Title: Homo sapiens Eukaryotic translation initiation factor 4E type 3 (EIF4E3)

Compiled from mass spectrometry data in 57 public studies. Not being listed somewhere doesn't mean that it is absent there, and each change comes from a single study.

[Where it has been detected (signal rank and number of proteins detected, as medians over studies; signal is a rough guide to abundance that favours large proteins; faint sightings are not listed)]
* Merkel cell carcinoma xenograft tumor (Homo sapiens with Mus musculus) | #3300 of 11000 (1 study)
* bronchoalveolar lavage fluid | #2300 of 4600 (1 study)
* telencephalic organoids | #2600 of 5900 (1 study)
* subcutaneous adipose tissue | #2200 of 3900 (1 study)
* jejunal enterocytes | #3000 of 6200 (1 study)
* skeletal muscle | #2500 of 4200 (3 studies, 1500 to 2600)
* neutrophils | #2800 of 5000 (1 study)
* CD4+CCR6+ T cells | #2800 of 5000 (1 study)
* memory T cells | #3000 of 5500 (1 study)
* right atrium | #3000 of 5200 (2 studies, 2700 to 3200)
* head and neck squamous cell carcinoma tumor | #4000 of 9200 (1 study)
* left atrium | #3000 of 5300 (1 study)
* heart left ventricle | #3500 of 6800 (2 studies, 3300 to 3600)
* interventricular septum | #3200 of 5400 (1 study)
* soleus muscle | #3000 of 4700 (2 studies, 2400 to 3600)
* blood neutrophils | #2900 of 4400 (2 studies, 2500 to 3400)
* jejunal mucosa | #3600 of 6400 (1 study)
* iPSC-derived neurons | #4000 of 7600 (2 studies, 3400 to 4600)
* mobilized peripheral blood CD34+ cells | #4300 of 8300 (1 study)
* CD34+ hematopoietic stem/progenitor cells | #4100 of 7000 (1 study)
* naive T cells | #3600 of 5400 (1 study)
* HEK293T cells | #4500 of 8100 (3 studies, 4100 to 5500)
* ovarian tumor | #4800 of 8900 (1 study)
* myocardium | #3900 of 6000 (1 study)
* leukemic stem/progenitor cells | #4500 of 7800 (1 study)
* LP-1 cells | #4700 of 8100 (1 study)
* colorectal tumor | #5400 of 10000 (1 study)
* U1 cells (Homo sapiens with Human immunodeficiency virus 1) | #4300 of 6400 (1 study)
* articular chondrocytes | #4600 of 7200 (1 study)
* esophagus | #4200 of 6000 (1 study)
* U937 cells | #4400 of 6400 (1 study)
* trophectoderm-like cells | #5600 of 8600 (1 study)
* endothelial colony forming cells | #5500 of 8300 (1 study)
* lymphoma cell lines | #6000 of 9100 (1 study)
* LS180 cells | #7500 of 11000 (1 study)

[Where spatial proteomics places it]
* nucleus/chromatin | U2OS cells
* cytosol, including cytoskeleton | U251 cells
* cytosol | HEK293 cells

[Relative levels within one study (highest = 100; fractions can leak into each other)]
* T47D cells 100, MCF7 cells 85, HCC1419 cells 83, SUM149PT cells 64, down to HCC38 cells 45
* SUM185PE cells 100, HCC1599 cells 52, MDA-MB-453 cells 48, MDA-MB-468 cells 42, down to BT-549 cells 23
* TALL-104 cells 100, HAL-01 cells 56, LC4-1 cells 45, NALL-1 cells 34, down to 697 cells 3

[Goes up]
* gefitinib-resistant HCC827/GR vs parental HCC827, in human HCC827 lung adenocarcinoma cells: quantified only in GR resistant (n=3)
* serum starvation (0.01% FBS, 1 day) vs complete medium, in proliferative early-passage human IMR90 lung fibroblasts: 1.7× (n=3)
* Ngn2-induced neurons (18 days) vs hiPSCs, in human hiPSC-derived Ngn2-induced neurons vs human hiPSCs: 12× (n=2)
* day 2 vs day 0 of neuronal differentiation, in H9 human embryonic stem cells differentiating into induced neurons by NGN2 induction: 1.7× (n=2)
* day 4 vs day 0 of neuronal differentiation, in H9 human embryonic stem cells differentiating into induced neurons by NGN2 induction: 2.1× (n=2)
* day 6 vs day 0 of neuronal differentiation, in H9 human embryonic stem cells differentiating into induced neurons by NGN2 induction: 1.9× (n=2)
* day 8 vs day 0 of neuronal differentiation, in H9 human embryonic stem cells differentiating into induced neurons by NGN2 induction: 2.3× (n=2); this study has 2 more such comparisons
* day 7 of neuronal induction vs undifferentiated iPSCs, in human iPSC-derived cells carrying doxycycline-inducible NGN2, cultured feeder-free: 3.7× (n=3)
* day 14 of neuronal induction vs undifferentiated iPSCs, in human iPSC-derived cells carrying doxycycline-inducible NGN2, cultured feeder-free: 7.5× (n=3)
* day 3 of neuronal differentiation vs undifferentiated iPSCs, in human KOLF2.1J iPSCs differentiated into neurons in culture: quantified only in day 3 (n=5)
* day 10 of neuronal differentiation vs undifferentiated iPSCs, in human KOLF2.1J iPSCs differentiated into neurons in culture: quantified only in day 10 (n=5)
* day 14 of neuronal differentiation vs undifferentiated iPSCs, in human KOLF2.1J iPSCs differentiated into neurons in culture: quantified only in day 14 (n=5)
* day 21 of neuronal differentiation vs undifferentiated iPSCs, in human KOLF2.1J iPSCs differentiated into neurons in culture: quantified only in day 21 (n=5)
* day 28 of neuronal differentiation vs undifferentiated iPSCs, in human KOLF2.1J iPSCs differentiated into neurons in culture: quantified only in day 28 (n=5)
* long-term estrogen deprivation vs parental regular medium, in human MCF7 breast cancer cells: 1.6× (n=3)

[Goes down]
* embryoid bodies vs iPSCs, in embryoid bodies differentiated from human hi12 iPSCs vs human hi12 induced pluripotent stem cells: 1.8× (n=3)
* neoplastic parenchyma vs histologically healthy acinar parenchyma, in microdissected parenchymal regions of pancreas from pancreatic ductal adenocarcinoma patients: 3.6× (n=9)
* iPSC 201B7 vs parental dermal fibroblasts, in human induced pluripotent stem cells 201B7 vs human dermal fibroblasts HDF1388 in culture: 2.3× (n=3)
* 10 µM TBBPA vs DMSO (8 days), in in vitro differentiated human SGBS adipocytes: 1.9× (n=4)
* 2% DMSO vs N2B27 medium without DMSO, in human naive pluripotent stem cells differentiated in 2D culture toward trophectoderm: 1.7×

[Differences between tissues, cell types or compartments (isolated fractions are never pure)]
* nucleus vs cytosol, resting cells, in Homo sapiens CD4+ T cells: 5.2× lower (n=3)
* membrane/organelle fraction vs cytosol, resting cells, in Homo sapiens CD4+ T cells: 3.5× lower (n=3)